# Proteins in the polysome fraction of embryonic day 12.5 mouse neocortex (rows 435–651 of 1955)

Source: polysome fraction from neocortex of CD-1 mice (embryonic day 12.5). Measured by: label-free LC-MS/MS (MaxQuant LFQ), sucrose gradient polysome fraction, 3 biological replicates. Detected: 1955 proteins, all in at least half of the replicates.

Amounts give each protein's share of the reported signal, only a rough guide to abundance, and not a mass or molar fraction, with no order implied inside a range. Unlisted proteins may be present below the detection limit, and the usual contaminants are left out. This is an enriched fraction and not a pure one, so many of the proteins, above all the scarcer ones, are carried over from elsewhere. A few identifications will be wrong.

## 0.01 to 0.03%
symbol,name
Acin1,Apoptotic chromatin condensation inducer in the nucleus
Aimp2,Aminoacyl tRNA synthase complex-interacting multifunctional protein 2
Alcam,CD166 antigen
Anxa6,Annexin A6
Armc10,Armadillo repeat-containing protein 10
Arvcf,Splicing regulator ARVCF
Arxes2/Arxes1,Adipocyte-related X-chromosome expressed sequence 2
Atad3a,ATPase family AAA domain-containing protein 3A
Atp1b3,Sodium/potassium-transporting ATPase subunit beta-3
Atp2b1,Plasma membrane calcium-transporting ATPase 1
Atp5me,"ATP synthase F(0) complex subunit e, mitochondrial"
Atp6v0a2,V-type proton ATPase 116 kDa subunit a 2
Atxn2l,Ataxin-2-like protein
C1qbp,"Complement component 1 Q subcomponent-binding protein, mitochondrial"
Cacna2d1,Voltage-dependent calcium channel subunit alpha-2/delta-1
Cap1,Adenylyl cyclase-associated protein 1
Cdh2,Cadherin-2
Cep170,Centrosomal protein of 170 kDa
Cisd1,CDGSH iron-sulfur domain-containing protein 1
Clta,Clathrin light chain A
Cntn2,Contactin-2
Copb1,Coatomer subunit beta
Coro1c,Coronin-1C
Cox7a2l,"Cytochrome c oxidase subunit 7A2-like, mitochondrial"
Csnk2b,Casein kinase II subunit beta
Ctnnd1,Catenin delta-1
Cyb5a,Cytochrome b5
Cyb5r3,NADH-cytochrome b5 reductase 3
Dap3,Small ribosomal subunit protein mS29
Dcc,Netrin receptor DCC
Dctn2,Dynactin subunit 2
Ddb1,DNA damage-binding protein 1
Dhcr7,7-dehydrocholesterol reductase
Dhx36,ATP-dependent DNA/RNA helicase DHX36
Dkc1,H/ACA ribonucleoprotein complex subunit DKC1
Dlat,"Dihydrolipoyllysine-residue acetyltransferase component of pyruvate dehydrogenase complex, mitochondrial"
Dlst,"Dihydrolipoyllysine-residue succinyltransferase component of 2-oxoglutarate dehydrogenase complex, mitochondrial"
Dnaja1,DnaJ homolog subfamily A member 1
Dnajc11,DnaJ homolog subfamily C member 11
Dnpep,Aspartyl aminopeptidase
Dpysl2,Dihydropyrimidinase-related protein 2
Dync1i2,Cytoplasmic dynein 1 intermediate chain 2
Dync1li1,Cytoplasmic dynein 1 light intermediate chain 1
Dync1li2,Cytoplasmic dynein 1 light intermediate chain 2
Dynll1,"Dynein light chain 1, cytoplasmic"
Eif3k,Eukaryotic translation initiation factor 3 subunit K
Eif6,Eukaryotic translation initiation factor 6
Elp1,Elongator complex protein 1
Emc3,ER membrane protein complex subunit 3
Emc4,ER membrane protein complex subunit 4
Emc7,Endoplasmic reticulum membrane protein complex subunit 7
Eno1,Alpha-enolase
Epb41l2,Band 4.1-like protein 2
Epb41l3,Band 4.1-like protein 3
Epha4,Ephrin type-A receptor 4
Epha5,Ephrin type-A receptor 5
Ephb2,Ephrin type-B receptor 2
Ergic1,Endoplasmic reticulum-Golgi intermediate compartment protein 1
Erh,Enhancer of rudimentary homolog
Erlin1,Erlin-1
Fam193b,Protein FAM193B
Fbl,rRNA 2'-O-methyltransferase fibrillarin
Fmr1,Fragile X messenger ribonucleoprotein 1
Gale,UDP-glucose 4-epimerase
Gapdh,Glyceraldehyde-3-phosphate dehydrogenase
Gnai3,Guanine nucleotide-binding protein G(i) subunit alpha-3
Gnao1,Guanine nucleotide-binding protein G(o) subunit alpha
Gnaq,Guanine nucleotide-binding protein G(q) subunit alpha
Golgb1,Golgin B1
Golim4,Golgi integral membrane protein 4
Gpc2,Glypican-2
H1f10,"H1 histone family, member X"
Hbb-b1,Hemoglobin subunit beta-1
Herc2,E3 ubiquitin-protein ligase HERC2
Hnrnpdl,Heterogeneous nuclear ribonucleoprotein D-like
Hnrnph1,Heterogeneous nuclear ribonucleoprotein H
Hsd17b12,Very-long-chain 3-oxoacyl-CoA reductase
Itga6,Integrin alpha-6
Itgb1,Integrin beta-1
Knop1,Lysine-rich nucleolar protein 1
Ldha,L-lactate dehydrogenase A chain
Lima1,LIM domain and actin-binding protein 1
Lman2,Vesicular integral-membrane protein VIP36
Lyar,Cell growth-regulating nucleolar protein
Magt1,Dolichyl-diphosphooligosaccharide--protein glycosyltransferase subunit MAGT1
Marcksl1,MARCKS-related protein
Mcm2,DNA replication licensing factor MCM2
Mcm6,DNA replication licensing factor MCM6
Mff,Mitochondrial fission factor
Mios,GATOR2 complex protein MIOS
Mov10,Putative helicase MOV-10
Mrpl11,Large ribosomal subunit protein uL11m
Mrpl28,Large ribosomal subunit protein bL28m
Mrpl37,Large ribosomal subunit protein mL37
Mrpl39,Large ribosomal subunit protein mL39
Mrpl44,Large ribosomal subunit protein mL44
Mrpl45,Large ribosomal subunit protein mL45
Mrps22,Small ribosomal subunit protein mS22
Mrps23,Small ribosomal subunit protein mS23
Mrps31,Small ribosomal subunit protein mS31
Mrps35,Small ribosomal subunit protein mS35
Mrps7,Small ribosomal subunit protein uS7m
Mrps9,Small ribosomal subunit protein uS9m
Msi2,RNA-binding protein Musashi homolog 2
Mtch1,Mitochondrial carrier homolog 1
Mtdh,Protein LYRIC
Mtx2,Metaxin-2
Myl6,Myosin light polypeptide 6
Myo1b,Unconventional myosin-Ib
Naca,Nascent polypeptide-associated complex subunit alpha
Nat10,RNA cytidine acetyltransferase
Ncbp2,Nuclear cap-binding protein subunit 2
Ndufa2,NADH dehydrogenase [ubiquinone] 1 alpha subcomplex subunit 2
Ndufa4,Cytochrome c oxidase subunit NDUFA4
Ndufa7,NADH dehydrogenase [ubiquinone] 1 alpha subcomplex subunit 7
Ndufb3,NADH dehydrogenase [ubiquinone] 1 beta subcomplex subunit 3
Ndufb6,NADH dehydrogenase [ubiquinone] 1 beta subcomplex subunit 6
Nedd4,E3 ubiquitin-protein ligase NEDD4
Nemf,Ribosome quality control complex subunit NEMF
Nme2,Nucleoside diphosphate kinase B
Nop2,28S rRNA (cytosine-C(5))-methyltransferase
Npm1,Nucleophosmin
Numa1,Nuclear mitotic apparatus protein 1
Nvl,Nuclear valosin-containing protein-like
Ociad1,OCIA domain-containing protein 1
Paics,Bifunctional phosphoribosylaminoimidazole carboxylase/phosphoribosylaminoimidazole succinocarboxamide synthetase
Palm,Paralemmin-1
Pcbp2,Poly(rC) binding protein 2
Pgam5,"Serine/threonine-protein phosphatase PGAM5, mitochondrial"
Pgghg,Protein-glucosylgalactosylhydroxylysine glucosidase
Pip4p2,"Type 2 phosphatidylinositol 4,5-bisphosphate 4-phosphatase"
Plxna2,Plexin-A2
Plxna4,Plexin-A4
Ppp1ca,Serine/threonine-protein phosphatase PP1-alpha catalytic subunit
Ppp2ca,Serine/threonine-protein phosphatase 2A catalytic subunit alpha isoform
Prdx1,Peroxiredoxin-1
Prdx2,Peroxiredoxin-2
Prmt1,Protein arginine N-methyltransferase 1
Prmt5,Protein arginine N-methyltransferase 5
Prpsap2,Phosphoribosyl pyrophosphate synthase-associated protein 2
Prrc2a,Protein PRRC2A
Psmd14,26S proteasome non-ATPase regulatory subunit 14
Psmd4,26S proteasome non-ATPase regulatory subunit 4
Psmd8,26S proteasome non-ATPase regulatory subunit 8
Ptcd3,Small ribosomal subunit protein mS39
Ptprs,Receptor-type tyrosine-protein phosphatase S
Ptprz1,Receptor-type tyrosine-protein phosphatase zeta
Rab10,Ras-related protein Rab-10
Rab18,Ras-related protein Rab-18
Rab1b,Ras-related protein Rab-1B
Rac1,Ras-related C3 botulinum toxin substrate 1
Rala,Ras-related protein Ral-A
Rap1a,Ras-related protein Rap-1A
Rbbp4,Histone-binding protein RBBP4
Rbm14,RNA-binding protein 14
Rbm28,RNA-binding protein 28
Rbm39,RNA-binding protein 39
Rbm8a,RNA-binding protein 8A
Rbmxl1,"RNA binding motif protein, X-linked-like-1"
Rcn2,Reticulocalbin-2
Rfc1,Replication factor C subunit 1
Rhoa,Transforming protein RhoA
Rrbp1,Ribosome-binding protein 1
Ruvbl1,RuvB-like 1
Sdhb,"Succinate dehydrogenase [ubiquinone] iron-sulfur subunit, mitochondrial"
Sec11a,Signal peptidase complex catalytic subunit SEC11A
Sec22b,Vesicle-trafficking protein SEC22b
Sec61a1,Protein transport protein Sec61 subunit alpha isoform 1
Sec61b,Protein transport protein Sec61 subunit beta
Sec62,Translocation protein SEC62
Sf3b1,Splicing factor 3B subunit 1
Sf3b3,Splicing factor 3B subunit 3
Skic8,Superkiller complex protein 8
Skp1,S-phase kinase-associated protein 1
Slc25a1,"Tricarboxylate transport protein, mitochondrial"
Slc25a13,"Electrogenic aspartate/glutamate antiporter SLC25A13, mitochondrial"
Slc25a20,Mitochondrial carnitine/acylcarnitine carrier protein
Slc35b2,Adenosine 3'-phospho 5'-phosphosulfate transporter 1
Smc2,Structural maintenance of chromosomes protein 2
Smc4,Structural maintenance of chromosomes protein 4
Snrpd2,Small nuclear ribonucleoprotein Sm D2
Snrpd3,Small nuclear ribonucleoprotein Sm D3
Snu13,NHP2-like protein 1
Spcs2,Signal peptidase complex subunit 2
Spg7,Mitochondrial inner membrane m-AAA protease component paraplegin
Sptbn1,"Spectrin beta chain, non-erythrocytic 1"
Srbd1,S1 RNA-binding domain-containing protein 1
Srp14,Signal recognition particle 14 kDa protein
Srp54,Signal recognition particle subunit SRP54
Ssr1,Translocon-associated protein subunit alpha
Ssr4,Translocon-associated protein subunit delta
Ssrp1,FACT complex subunit SSRP1
Strap,Serine-threonine kinase receptor-associated protein
Stx12,Syntaxin-12
Stxbp1,Syntaxin-binding protein 1
Supt16h,FACT complex subunit SPT16
Tardbp,TAR DNA-binding protein 43
Tfrc,Transferrin receptor protein 1
Tkt,Transketolase
Tm9sf2,Transmembrane 9 superfamily member 2
Tm9sf3,Transmembrane 9 superfamily member 3
Tmed4,Transmembrane emp24 domain-containing protein 4
Tmx2,Thioredoxin-related transmembrane protein 2
Tomm40,Mitochondrial import receptor subunit TOM40 homolog
Tomm70,Mitochondrial import receptor subunit TOM70
Trpm7,Transient receptor potential cation channel subfamily M member 7
Tubb5,Tubulin beta-5 chain
Ubac2,Ubiquitin-associated domain-containing protein 2
Ubr5,E3 ubiquitin-protein ligase UBR5
Ufl1,E3 UFM1-protein ligase 1
Uqcr10,Cytochrome b-c1 complex subunit 9
Usp10,Ubiquitin carboxyl-terminal hydrolase 10
Wdr77,Methylosome protein WDR77
Wls,Protein wntless homolog
Ythdf2,YTH domain-containing family protein 2
Ywhag,14-3-3 protein gamma
Ywhaz,14-3-3 protein zeta/delta